Title: Mus musculus Harmonin (Ush1c)

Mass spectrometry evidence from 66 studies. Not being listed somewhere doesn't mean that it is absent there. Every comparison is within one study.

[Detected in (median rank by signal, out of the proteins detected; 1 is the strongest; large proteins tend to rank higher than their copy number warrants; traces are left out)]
• intestine — rank 880 of 6000 (4 studies, 590 to 1400)
• ileum — rank 840 of 3800 (2 studies)
• small intestine — rank 1200 of 6000 (2 studies, 310 to 2000)
• proximal colon — rank 1200 of 5900 (1 study)
• distal colon — rank 1200 of 6000 (1 study)
• jejunum — rank 1100 of 4500 (4 studies, 780 to 1300)
• small intestine epithelium — rank 1200 of 4200 (2 studies, 910 to 1400)
• kidney tubules — rank 1600 of 6100 (2 studies, 1400 to 1800)
• colon epithelial cells — rank 1600 of 5800 (4 studies, 790 to 2000)
• colonic mucus — rank 860 of 1500 (1 study)
• kidney — rank 1600 of 5200 (21 studies, middle half 1400 to 1900)
• cecum — rank 1500 of 4200 (1 study)
• bone marrow — rank 1900 of 6200 (1 study)
• MIN6 cells — rank 2100 of 8300 (1 study)
• colon epithelium (Mus musculus with Citrobacter rodentium) — rank 2000 of 6300 (1 study)
• intestinal epithelial cells — rank 2200 of 7300 (1 study)
• Th2 cells — rank 2200 of 7100 (1 study)
• intestinal organoids — rank 2000 of 4600 (3 studies, 1100 to 2200)
• intestinal crypts — rank 2000 of 4100 (1 study)
• colon — rank 2600 of 6100 (6 studies, 1400 to 5700)
• colon (Mus musculus with Citrobacter rodentium) — rank 2300 of 4700 (1 study)
• pancreatic islets — rank 3100 of 8400 (3 studies, 2900 to 3800)
• large intestine — rank 3300 of 7300 (1 study)
• Paneth cells — rank 2800 of 4600 (1 study)
• Paneth cells (Mus musculus with Salmonella enterica) — rank 3100 of 4600 (1 study)
• glomerulus — rank 3300 of 5100 (2 studies, 2600 to 3900)
• MutuDC cells — rank 4000 of 6400 (1 study)
• kidney glomerulus — rank 4800 of 8800 (1 study)
• stomach — rank 4900 of 7100 (1 study)
• spermatogonia — rank 5000 of 7300 (1 study)

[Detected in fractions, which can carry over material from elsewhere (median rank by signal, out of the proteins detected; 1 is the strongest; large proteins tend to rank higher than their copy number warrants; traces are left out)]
• intestinal organoids, mitochondria — rank 760 of 2700 (1 study)

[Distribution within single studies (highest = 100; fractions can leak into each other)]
• kidney 100, liver 17, brain 16
• kidney 100, liver 20, brain 15
• lung 100, spleen 42, bone marrow 31, kidney 27, down to gonadal adipose tissue 11

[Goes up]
• mini-gut organoids grown from mouse Lgr5+ intestinal stem cells in Matrigel | differentiated enterocyte-like state (Wnt inhibition with IWP-2) vs crypt-like state (Wnt stimulation with CHIR99021) | 4.2x (n=3)
• mini-gut organoids grown in Matrigel from mouse Lgr5+ intestinal stem cells | differentiated (Wnt inhibition, IWP-2) vs crypt-like (Wnt stimulation, CHIR99021) | 4.3x (n=3)
• small intestinal organoids from VillinCreER T2 Cdk8 flox/flox Cdk19 knockout mice | 4-OHT-induced Cdk8 deletion (Cdk8/19 knockout) vs ethanol vehicle | 1.7x (n=3)
• kidney of C57BL/6J mice | 4 weeks vs 1 week of age | 2x (n=10)

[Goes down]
• EpCAM+ colonic epithelial cells sorted from distal colon of C57BL/6 mice | wild-type C. rodentium-attached cells (6 dpi) vs uninfected | 1.7x (n=3)
• EpCAM+ colonic epithelial cells sorted from distal colon of C57BL/6 mice | CRM12 C. rodentium-attached cells (6 dpi) vs uninfected | 1.8x (n=3)
• kidney of adult mice | unilateral ureteral obstruction vs sham operation | 21x (n=5)

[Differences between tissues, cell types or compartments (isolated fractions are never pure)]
• Mus musculus | distal vs proximal colon epithelium | 1.6x lower (n=4)
• Mus musculus | kidney vs brain | 6.3x higher (n=2)
• Mus musculus | kidney vs brain | 6.7x higher (n=2)
• Mus musculus nuclear extract | kidney vs liver, ZT4 | quantified only in Kidney ZT4 (n=3)
• Mus musculus nuclear extract | kidney vs liver, ZT7 | quantified only in Kidney ZT7 (n=3)
• Mus musculus nuclear extract | kidney vs liver, ZT10 | quantified only in Kidney ZT10 (n=3)
• Mus musculus | Lgr5-high cells vs Lgr5-low cells | 2.1x lower (n=12)
• Mus musculus | liver vs brain | 1.3x higher (n=2)